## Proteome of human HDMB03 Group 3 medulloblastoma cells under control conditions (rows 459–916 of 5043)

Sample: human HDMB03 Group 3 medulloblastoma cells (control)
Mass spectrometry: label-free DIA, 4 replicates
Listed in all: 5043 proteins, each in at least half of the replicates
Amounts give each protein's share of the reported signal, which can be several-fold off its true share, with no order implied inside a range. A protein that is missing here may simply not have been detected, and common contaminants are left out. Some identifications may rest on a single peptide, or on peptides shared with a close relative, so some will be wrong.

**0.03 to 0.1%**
AIMP1 – Aminoacyl tRNA synthase complex-interacting multifunctional protein 1
APRT – Adenine phosphoribosyltransferase
CHCHD2 – Coiled-coil-helix-coiled-coil-helix domain-containing protein 2
EIF2S1 – Eukaryotic translation initiation factor 2 subunit 1
EIF3B – Eukaryotic translation initiation factor 3 subunit B
FARSB – Phenylalanine--tRNA ligase beta subunit
FKBP3 – Peptidyl-prolyl cis-trans isomerase FKBP3
FSCN1 – Fascin
GLRX3 – Glutaredoxin-3
HADHB – Trifunctional enzyme subunit beta, mitochondrial
HDLBP – Vigilin
HMGN3 – High mobility group nucleosome-binding domain-containing protein 3
LSM7 – U6 snRNA-associated Sm-like protein LSm7
MACF1 – Microtubule-actin cross-linking factor 1, isoforms 1/2/3/4/5
NDUFV2 – NADH dehydrogenase [ubiquinone] flavoprotein 2, mitochondrial
NUCKS1 – Nuclear ubiquitous casein and cyclin-dependent kinase substrate 1
PCMT1 – Protein-L-isoaspartate(D-aspartate) O-methyltransferase
PFDN2 – Prefoldin subunit 2
PGRMC1 – Membrane-associated progesterone receptor component 1
PRDX4 – Peroxiredoxin-4
PSMA4 – Proteasome subunit alpha type-4
RCC1 – Regulator of chromosome condensation
SF3B1 – Splicing factor 3B subunit 1
SF3B2 – Splicing factor 3B subunit 2
SNRPB2 – U2 small nuclear ribonucleoprotein B''
SSR1 – Translocon-associated protein subunit alpha
TFAM – Transcription factor A, mitochondrial
TRA2B – Transformer-2 protein homolog beta
UBE2V2 – Ubiquitin-conjugating enzyme E2 variant 2

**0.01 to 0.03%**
ABCE1 – ATP-binding cassette sub-family E member 1
ABCF1 – ATP-binding cassette sub-family F member 1
ACIN1 – Apoptotic chromatin condensation inducer in the nucleus
ACO2 – Aconitate hydratase, mitochondrial
ACOT7 – Cytosolic acyl coenzyme A thioester hydrolase
ADAR – Double-stranded RNA-specific adenosine deaminase
ADRM1 – Proteasomal ubiquitin receptor ADRM1
ADSS2 – Adenylosuccinate synthetase isozyme 2
AFDN – Afadin
AGPAT3 – 1-acyl-sn-glycerol-3-phosphate acyltransferase gamma
AHSA1 – Activator of 90 kDa heat shock protein ATPase homolog 1
AIMP2 – Aminoacyl tRNA synthase complex-interacting multifunctional protein 2
AK2 – Adenylate kinase 2, mitochondrial
AK3 – GTP:AMP phosphotransferase AK3, mitochondrial
AK4 – Adenylate kinase 4, mitochondrial
AKAP12 – A-kinase anchor protein 12
ALDH18A1 – Delta-1-pyrroline-5-carboxylate synthase
ALDH7A1 – Alpha-aminoadipic semialdehyde dehydrogenase
APMAP – Adipocyte plasma membrane-associated protein
ARF3/ARF1 – ADP-ribosylation factor 3
ARF4 – ADP-ribosylation factor 4
ARMC6 – Armadillo repeat-containing protein 6
ARPC4 – Actin-related protein 2/3 complex subunit 4
ASF1A – Histone chaperone ASF1A
ATAD3A – ATPase family AAA domain-containing protein 3A
ATAD3B – ATPase family AAA domain-containing protein 3B
ATP1A1 – Sodium/potassium-transporting ATPase subunit alpha-1
ATP1B3 – Sodium/potassium-transporting ATPase subunit beta-3
ATP2A2 – Sarcoplasmic/endoplasmic reticulum calcium ATPase 2
ATP5ME – ATP synthase F(0) complex subunit e, mitochondrial
ATP5PB – ATP synthase peripheral stalk subunit b, mitochondrial
BAG2 – BAG family molecular chaperone regulator 2
BAZ1B – Tyrosine-protein kinase BAZ1B
BCAP31 – B-cell receptor-associated protein 31
BCAT1 – Branched-chain-amino-acid aminotransferase, cytosolic
BCCIP – BRCA2 and CDKN1A-interacting protein
BLMH – Bleomycin hydrolase
BOLA2 – BolA-like protein 2
BOP1 – Ribosome biogenesis protein BOP1
BRIX1 – Ribosome biogenesis protein BRX1 homolog
BTF3 – Transcription factor BTF3
BUB3 – Mitotic checkpoint protein BUB3
BYSL – Bystin
CAND1 – Cullin-associated NEDD8-dissociated protein 1
CAP1 – Adenylyl cyclase-associated protein 1
CAPRIN1 – Caprin-1
CAPZA1 – F-actin-capping protein subunit alpha-1
CAPZB – F-actin-capping protein subunit beta
CBX5 – Chromobox protein homolog 5
CCDC124 – Coiled-coil domain-containing protein 124
CCS – Copper chaperone for superoxide dismutase
CDC37 – Hsp90 co-chaperone Cdc37
CDK1 – Cyclin-dependent kinase 1
CDV3 – Protein CDV3 homolog
CHCHD3 – MICOS complex subunit MIC19
CHD4 – Chromodomain-helicase-DNA-binding protein 4
CHLSN – Protein cholesin
CISD1 – CDGSH iron-sulfur domain-containing protein 1
CIT – Citron Rho-interacting kinase
CKB – Creatine kinase B-type
CLIC1 – Chloride intracellular channel protein 1
CLIC4 – Chloride intracellular channel protein 4
CMPK1 – UMP-CMP kinase
CNDP2 – Cytosolic non-specific dipeptidase
CNPY2 – Protein canopy homolog 2
COX7A2 – Cytochrome c oxidase subunit 7A2, mitochondrial
COX7C – Cytochrome c oxidase subunit 7C, mitochondrial
CPNE3 – Copine-3
CPSF6 – Cleavage and polyadenylation specificity factor subunit 6
CPSF7 – Cleavage and polyadenylation specificity factor subunit 7
CSNK2B – Casein kinase II subunit beta
CTBP1 – C-terminal-binding protein 1
CTSD – Cathepsin D
CUL3 – Cullin-3
CWC22 – Pre-mRNA-splicing factor CWC22 homolog
CYB5R3 – NADH-cytochrome b5 reductase 3
DARS2 – Aspartate--tRNA ligase, mitochondrial
DAZAP1 – DAZ-associated protein 1
DBN1 – Drebrin
DCTPP1 – dCTP pyrophosphatase 1
DDB1 – DNA damage-binding protein 1
DDOST – Dolichyl-diphosphooligosaccharide--protein glycosyltransferase 48 kDa subunit
DDT – D-dopachrome decarboxylase
DDX1 – ATP-dependent RNA helicase DDX1
DDX18 – ATP-dependent RNA helicase DDX18
DDX3X – ATP-dependent RNA helicase DDX3X
DDX46 – Probable ATP-dependent RNA helicase DDX46
DDX47 – Probable ATP-dependent RNA helicase DDX47
DDX6 – Probable ATP-dependent RNA helicase DDX6
DGKK – Diacylglycerol kinase kappa
DHCR7 – 7-dehydrocholesterol reductase
DHX30 – ATP-dependent RNA helicase DHX30
DKC1 – H/ACA ribonucleoprotein complex subunit DKC1
DLD – Dihydrolipoyl dehydrogenase, mitochondrial
DLST – Dihydrolipoyllysine-residue succinyltransferase component of 2-oxoglutarate dehydrogenase complex, mitochondrial
DNAJA2 – DnaJ homolog subfamily A member 2
DNAJC15 – DnaJ homolog subfamily C member 15
DNAJC8 – DnaJ homolog subfamily C member 8
DPY30 – Protein dpy-30 homolog
DR1 – Protein Dr1
DRG1 – Developmentally-regulated GTP-binding protein 1
DSTN – Destrin
DTYMK – Thymidylate kinase
DYNLRB1 – Dynein light chain roadblock-type 1
EBNA1BP2 – Probable rRNA-processing protein EBP2
ECHS1 – Enoyl-CoA hydratase, mitochondrial
ECPAS – Proteasome adapter and scaffold protein ECM29
EEF1E1 – Eukaryotic translation elongation factor 1 epsilon-1
EFTUD2 – 116 kDa U5 small nuclear ribonucleoprotein component
EIF1AY – Eukaryotic translation initiation factor 1A, Y-chromosomal
EIF2S2 – Eukaryotic translation initiation factor 2 subunit 2
EIF2S3 – Eukaryotic translation initiation factor 2 subunit 3
EIF3C – Eukaryotic translation initiation factor 3 subunit C
EIF3E – Eukaryotic translation initiation factor 3 subunit E
EIF3F – Eukaryotic translation initiation factor 3 subunit F
EIF3H – Eukaryotic translation initiation factor 3 subunit H
EIF3I – Eukaryotic translation initiation factor 3 subunit I
EIF3J – Eukaryotic translation initiation factor 3 subunit J
EIF3K – Eukaryotic translation initiation factor 3 subunit K
EIF4E – Eukaryotic translation initiation factor 4E
EIF4G1 – Eukaryotic translation initiation factor 4 gamma 1
EIF5B – Eukaryotic translation initiation factor 5B
EMG1 – Ribosomal RNA small subunit methyltransferase NEP1
ENAH – Protein enabled homolog
ENO2 – Gamma-enolase
ENOPH1 – Enolase-phosphatase E1
EPB41L2 – Band 4.1-like protein 2
ETF1 – Eukaryotic peptide chain release factor subunit 1
ETFA – Electron transfer flavoprotein subunit alpha, mitochondrial
ETFB – Electron transfer flavoprotein subunit beta
FAM162A – Protein FAM162A
FAM217B – Protein FAM217B
FARSA – Phenylalanine--tRNA ligase alpha subunit
FDPS – Farnesyl pyrophosphate synthase
FKBP2 – Peptidyl-prolyl cis-trans isomerase FKBP2
FKBP9 – Peptidyl-prolyl cis-trans isomerase FKBP9
FLNA – Filamin-A
FLNB – Filamin-B
FUBP3 – Far upstream element-binding protein 3
FXR1 – RNA-binding protein FXR1
G3BP1 – Ras GTPase-activating protein-binding protein 1
GAR1 – H/ACA ribonucleoprotein complex subunit 1
GARS1 – Glycine--tRNA ligase
GCN1 – Stalled ribosome sensor GCN1
GCSH – Glycine cleavage system H protein, mitochondrial
GGCT – Gamma-glutamylcyclotransferase
GLUD1 – Glutamate dehydrogenase 1, mitochondrial
GMPS – GMP synthase [glutamine-hydrolyzing]
GNB2 – Guanine nucleotide-binding protein G(I)/G(S)/G(T) subunit beta-2
GNL3 – Guanine nucleotide-binding protein-like 3
GNPDA1 – Glucosamine-6-phosphate deaminase 1
GPD2 – Glycerol-3-phosphate dehydrogenase, mitochondrial
GSPT1 – Eukaryotic peptide chain release factor GTP-binding subunit ERF3A
GSR – Glutathione reductase, mitochondrial
GTPBP4 – GTP-binding protein 4
HACD3 – Very-long-chain (3R)-3-hydroxyacyl-CoA dehydratase 3
HADHA – Trifunctional enzyme subunit alpha, mitochondrial
HCFC1 – Host cell factor 1
HDHD5 – Haloacid dehalogenase-like hydrolase domain-containing 5
HEATR1 – HEAT repeat-containing protein 1
HK1 – Hexokinase-1
HM13 – Signal peptide peptidase
HNRNPUL2 – Heterogeneous nuclear ribonucleoprotein U-like protein 2
HP1BP3 – Heterochromatin protein 1-binding protein 3
HPCA – Neuron-specific calcium-binding protein hippocalcin
HPDL – 4-hydroxyphenylpyruvate dioxygenase-like protein
HPRT1 – Hypoxanthine-guanine phosphoribosyltransferase
HSP90AB2P – Putative heat shock protein HSP 90-beta 2
HSPH1 – Heat shock protein 105 kDa
IDH2 – Isocitrate dehydrogenase [NADP], mitochondrial
IGF2BP3 – Insulin-like growth factor 2 mRNA-binding protein 3
ILKAP – Integrin-linked kinase-associated serine/threonine phosphatase 2C
IPO5 – Importin-5
IPO7 – Importin-7
ISOC1 – Isochorismatase domain-containing protein 1
JPT1 – Jupiter microtubule associated homolog 1
KARS1 – Lysine--tRNA ligase
KCTD12 – BTB/POZ domain-containing protein KCTD12
LAMB1 – Laminin subunit beta-1
LAMC1 – Laminin subunit gamma-1
LAMP1 – Lysosome-associated membrane glycoprotein 1
LANCL1 – Glutathione S-transferase LANCL1
LAP3 – Cytosol aminopeptidase
LMAN2 – Vesicular integral-membrane protein VIP36
LMNB2 – Lamin-B2
LONP1 – Lon protease homolog, mitochondrial
LRRC47 – Leucine-rich repeat-containing protein 47
LSM3 – U6 snRNA-associated Sm-like protein LSm3
LSM6 – U6 snRNA-associated Sm-like protein LSm6
LSM8 – U6 snRNA-associated Sm-like protein LSm8
LUC7L2 – Putative RNA-binding protein Luc7-like 2
LYAR – Cell growth-regulating nucleolar protein
LYPLA1 – Acyl-protein thioesterase 1
MAD2L1 – Mitotic spindle assembly checkpoint protein MAD2A
MAGOH/MAGOHB – Protein mago nashi homolog
MAP1B – Microtubule-associated protein 1B
MAPRE1 – Microtubule-associated protein RP/EB family member 1
MARCKSL1 – MARCKS-related protein
MAT2A – S-adenosylmethionine synthase isoform type-2
MCM2 – DNA replication licensing factor MCM2
MCM3 – DNA replication licensing factor MCM3
MCM4 – DNA replication licensing factor MCM4
MCM5 – DNA replication licensing factor MCM5
MCM6 – DNA replication licensing factor MCM6
MCM7 – DNA replication licensing factor MCM7
MDN1 – Midasin
ME2 – NAD-dependent malic enzyme, mitochondrial
MGST1 – Microsomal glutathione S-transferase 1
MOGS – Mannosyl-oligosaccharide glucosidase
MPST – 3-mercaptopyruvate sulfurtransferase
MSI1 – RNA-binding protein Musashi homolog 1
MT-ATP6 – ATP synthase F(0) complex subunit a
MT2A/MT1E/MT1G/… – Metallothionein-2
MTA2 – Metastasis-associated protein MTA2
MTAP – S-methyl-5'-thioadenosine phosphorylase
MTCH2 – Mitochondrial carrier homolog 2
MTDH – Protein LYRIC
MTHFD1L – Monofunctional C1-tetrahydrofolate synthase, mitochondrial
MTPN – Myotrophin
MXRA7 – Matrix-remodeling-associated protein 7
MYBBP1A – Myb-binding protein 1A
MYL6 – Myosin light polypeptide 6
NAA15 – N-alpha-acetyltransferase 15, NatA auxiliary subunit
NACA – Nascent polypeptide-associated complex subunit alpha, muscle-specific form
NANS – N-acetylneuraminate-9-phosphate synthase
NAP1L4 – Nucleosome assembly protein 1-like 4
NARS1 – Asparagine--tRNA ligase, cytoplasmic
NDUFA13 – NADH dehydrogenase [ubiquinone] 1 alpha subcomplex subunit 13
NDUFA2 – NADH dehydrogenase [ubiquinone] 1 alpha subcomplex subunit 2
NDUFA4 – Cytochrome c oxidase subunit NDUFA4
NDUFB10 – NADH dehydrogenase [ubiquinone] 1 beta subcomplex subunit 10
NDUFB11 – NADH dehydrogenase [ubiquinone] 1 beta subcomplex subunit 11, mitochondrial
NDUFS1 – NADH-ubiquinone oxidoreductase 75 kDa subunit, mitochondrial
NDUFS8 – NADH dehydrogenase [ubiquinone] iron-sulfur protein 8, mitochondrial
NEDD8 – Ubiquitin-like protein NEDD8
NHP2 – H/ACA ribonucleoprotein complex subunit 2
NIFK – MKI67 FHA domain-interacting nucleolar phosphoprotein
NIPSNAP2 – Protein NipSnap homolog 2
NKRF – NF-kappa-B-repressing factor
NPEPPS – Puromycin-sensitive aminopeptidase
NTPCR – Cancer-related nucleoside-triphosphatase
NUDC – Nuclear migration protein nudC
NUDT1 – Oxidized purine nucleoside triphosphate hydrolase
NUDT5 – ADP-sugar pyrophosphatase
NUTF2 – Nuclear transport factor 2
OCIAD1 – OCIA domain-containing protein 1
OLA1 – Obg-like ATPase 1
OXSR1 – Serine/threonine-protein kinase OSR1
PABPC4 – Polyadenylate-binding protein 4
PABPN1 – Polyadenylate-binding protein 2
PAFAH1B2 – Platelet-activating factor acetylhydrolase IB subunit alpha2
PAFAH1B3 – Platelet-activating factor acetylhydrolase IB subunit alpha1
PALMD – Palmdelphin
PCBD1 – Pterin-4-alpha-carbinolamine dehydratase
PCBP4 – Poly(rC)-binding protein 4
PCK2 – Phosphoenolpyruvate carboxykinase [GTP], mitochondrial
PCNP – PEST proteolytic signal-containing nuclear protein
PDAP1 – 28 kDa heat- and acid-stable phosphoprotein
PDCD4 – Programmed cell death protein 4
PDCD5 – Programmed cell death protein 5
PDHA1 – Pyruvate dehydrogenase E1 component subunit alpha, somatic form, mitochondrial
PDHB – Pyruvate dehydrogenase E1 component subunit beta, mitochondrial
PDS5A – Sister chromatid cohesion protein PDS5 homolog A
PFDN5 – Prefoldin subunit 5
PFDN6 – Prefoldin subunit 6
PFKM – ATP-dependent 6-phosphofructokinase, muscle type
PFN2 – Profilin-2
PGAM5 – Serine/threonine-protein phosphatase PGAM5, mitochondrial
PGD – 6-phosphogluconate dehydrogenase, decarboxylating
PGRMC2 – Membrane-associated progesterone receptor component 2
PHF5A – PHD finger-like domain-containing protein 5A
PHIP – PH-interacting protein
PNN – Pinin
PNP – Purine nucleoside phosphorylase
PNPT1 – Polyribonucleotide nucleotidyltransferase 1, mitochondrial
POLE3 – DNA polymerase epsilon subunit 3
POLR1G – DNA-directed RNA polymerase I subunit RPA34
PPAT – Amidophosphoribosyltransferase
PPID – Peptidyl-prolyl cis-trans isomerase D
PPM1G – Protein phosphatase 1G
PPP1CA – Serine/threonine-protein phosphatase PP1-alpha catalytic subunit
PPP1CC – Serine/threonine-protein phosphatase PP1-gamma catalytic subunit
PPP2R1A – Serine/threonine-protein phosphatase 2A 65 kDa regulatory subunit A alpha isoform
PPT1 – Palmitoyl-protein thioesterase 1
PRKCSH – Glucosidase 2 subunit beta
PRMT1 – Protein arginine N-methyltransferase 1
PRPF8 – Pre-mRNA-processing-splicing factor 8
PSAT1 – Phosphoserine aminotransferase
PSMA2 – Proteasome subunit alpha type-2
PSMA3 – Proteasome subunit alpha type-3
PSMA6 – Proteasome subunit alpha type-6
PSMB1 – Proteasome subunit beta type-1
PSMB2 – Proteasome subunit beta type-2
PSMB3 – Proteasome subunit beta type-3
PSMB5 – Proteasome subunit beta type-5
PSMB6 – Proteasome subunit beta type-6
PSMB7 – Proteasome subunit beta type-7
PSMC1 – 26S proteasome regulatory subunit 4
PSMC2 – 26S proteasome regulatory subunit 7
PSMC3 – 26S proteasome regulatory subunit 6A
PSMC4 – 26S proteasome regulatory subunit 6B
PSMC5 – 26S proteasome regulatory subunit 8
PSMC6 – 26S proteasome regulatory subunit 10B
PSMD11 – 26S proteasome non-ATPase regulatory subunit 11
PSMD13 – 26S proteasome non-ATPase regulatory subunit 13
PSMD6 – 26S proteasome non-ATPase regulatory subunit 6
PSMF1 – Proteasome inhibitor PI31 subunit
PSMG1 – Proteasome assembly chaperone 1
PSPC1 – Paraspeckle component 1
PTBP3 – Polypyrimidine tract-binding protein 3
PUF60 – Poly(U)-binding-splicing factor PUF60
PWWP2B – PWWP domain-containing protein 2B
RAB10 – Ras-related protein Rab-10
RAB5C – Ras-related protein Rab-5C
RAD23B – UV excision repair protein RAD23 homolog B
RAP1A – Ras-related protein Rap-1A
RBM8A – RNA-binding protein 8A
RBX1 – E3 ubiquitin-protein ligase RBX1
RIF1 – Telomere-associated protein RIF1
RPL32 – Large ribosomal subunit protein eL32
RPL36AL – Ribosomal protein eL42-like
RPN1 – Dolichyl-diphosphooligosaccharide--protein glycosyltransferase subunit 1
RPN2 – Dolichyl-diphosphooligosaccharide--protein glycosyltransferase subunit 2
RPS29 – Small ribosomal subunit protein uS14
RRP12 – RRP12-like protein
RRP1B – Ribosomal RNA processing protein 1 homolog B
RRP9 – U3 small nucleolar RNA-interacting protein 2
RRS1 – Ribosome biogenesis regulatory protein homolog
RUVBL2 – RuvB-like 2
SAMM50 – Sorting and assembly machinery component 50 homolog
SARS2 – Serine--tRNA ligase, mitochondrial
SART3 – Spliceosome associated factor 3, U4/U6 recycling protein
SDHB – Succinate dehydrogenase [ubiquinone] iron-sulfur subunit, mitochondrial
SEC23B – Protein transport protein Sec23B
SEC61A1 – Protein transport protein Sec61 subunit alpha isoform 1
SEPTIN11 – Septin-11
SEPTIN2 – Septin-2
SEPTIN7 – Septin-7
SEPTIN9 – Septin-9
SF1 – Splicing factor 1
SF3A1 – Splicing factor 3A subunit 1
SF3A3 – Splicing factor 3A subunit 3
SF3B3 – Splicing factor 3B subunit 3
SF3B6 – Splicing factor 3B subunit 6
SFXN1 – Sideroflexin-1
SGTA – Small glutamine-rich tetratricopeptide repeat-containing protein alpha
SKP1 – S-phase kinase-associated protein 1
SLC16A1 – Monocarboxylate transporter 1
SLC25A11 – Mitochondrial 2-oxoglutarate/malate carrier protein
SLC25A4 – ADP/ATP translocase 1
SLC38A5 – Sodium-coupled neutral amino acid transporter 5
SLC3A2 – Amino acid transporter heavy chain SLC3A2
SLC7A5 – Large neutral amino acids transporter small subunit 1
SMARCA5 – SWI/SNF-related matrix-associated actin-dependent regulator of chromatin subfamily A member 5
SMARCC1 – SWI/SNF complex subunit SMARCC1
SMC2 – Structural maintenance of chromosomes protein 2
SMC3 – Structural maintenance of chromosomes protein 3
SMS – Spermine synthase
SNRNP200 – U5 small nuclear ribonucleoprotein 200 kDa helicase
SNRPC – U1 small nuclear ribonucleoprotein C
SNRPD3 – Small nuclear ribonucleoprotein Sm D3
SPTAN1 – Spectrin alpha chain, non-erythrocytic 1
SRP14 – Signal recognition particle 14 kDa protein
SRRM2 – Serine/arginine repetitive matrix protein 2
SRRT – Serrate RNA effector molecule homolog
SRSF10 – Serine/arginine-rich splicing factor 10
SRSF11 – Serine/arginine-rich splicing factor 11
SSR4 – Translocon-associated protein subunit delta
SSRP1 – FACT complex subunit SSRP1
STAG2 – Cohesin subunit SA-2
STRAP – Serine-threonine kinase receptor-associated protein
SUPT16H – FACT complex subunit SPT16
SUSD2 – Sushi domain-containing protein 2
TARDBP – TAR DNA-binding protein 43
TARS1 – Threonine--tRNA ligase 1, cytoplasmic
TFRC – Transferrin receptor protein 1
THRAP3 – Thyroid hormone receptor-associated protein 3
TIAL1 – Nucleolysin TIAR
TIMM10 – Mitochondrial import inner membrane translocase subunit Tim10
TIMM13 – Mitochondrial import inner membrane translocase subunit Tim13
TIMM50 – Mitochondrial import inner membrane translocase subunit TIM50
TIMM9 – Mitochondrial import inner membrane translocase subunit Tim9
TMEM205 – Transmembrane protein 205
TNPO1 – Transportin-1
TNPO3 – Transportin-3
TOMM20 – Mitochondrial import receptor subunit TOM20 homolog
TPD52L2 – Tumor protein D54
TPM3 – Tropomyosin alpha-3 chain
TPP1 – Tripeptidyl-peptidase 1
TRA2A – Transformer-2 protein homolog alpha
TRMT112 – Multifunctional methyltransferase subunit TRM112-like protein
TSN – Translin
TTLL12 – Tubulin--tyrosine ligase-like protein 12
TXNDC12 – Thioredoxin domain-containing protein 12
TXNDC17 – Thioredoxin domain-containing protein 17
TXNDC5 – Thioredoxin domain-containing protein 5
TXNL1 – Thioredoxin-like protein 1
U2SURP – U2 snRNP-associated SURP motif-containing protein
UBA2 – SUMO-activating enzyme subunit 2
UBE2D3 – Ubiquitin-conjugating enzyme E2 D3
UBE2E1 – Ubiquitin-conjugating enzyme E2 E1
UBE2K – Ubiquitin-conjugating enzyme E2 K
UBL5 – Ubiquitin-like protein 5
UBQLN1 – Ubiquilin-1
UBTF – Nucleolar transcription factor 1
UFM1 – Ubiquitin-fold modifier 1
UGDH – UDP-glucose 6-dehydrogenase
UGP2 – UTP--glucose-1-phosphate uridylyltransferase
UMPS – Uridine 5'-monophosphate synthase
UPF1 – Regulator of nonsense transcripts 1
UQCRC1 – Cytochrome b-c1 complex subunit 1, mitochondrial
USP14 – Ubiquitin carboxyl-terminal hydrolase 14
USP5 – Ubiquitin carboxyl-terminal hydrolase 5
VAPB – Vesicle-associated membrane protein-associated protein B/C
VAT1L – Synaptic vesicle membrane protein VAT-1 homolog-like
VBP1 – Prefoldin subunit 3
VCL – Vinculin
VRK1 – Serine/threonine-protein kinase VRK1
WBP11 – WW domain-binding protein 11
WDR1 – WD repeat-containing protein 1
WDR75 – WD repeat-containing protein 75
WRNIP1 – ATPase WRNIP1
XPO5 – Exportin-5
XRN2 – 5'-3' exoribonuclease 2
YARS1 – Tyrosine--tRNA ligase, cytoplasmic
YWHAH – 14-3-3 protein eta
ZC3H13 – Zinc finger CCCH domain-containing protein 13
ZNF207 – BUB3-interacting and GLEBS motif-containing protein ZNF207
ZNF625 – Zinc finger protein 625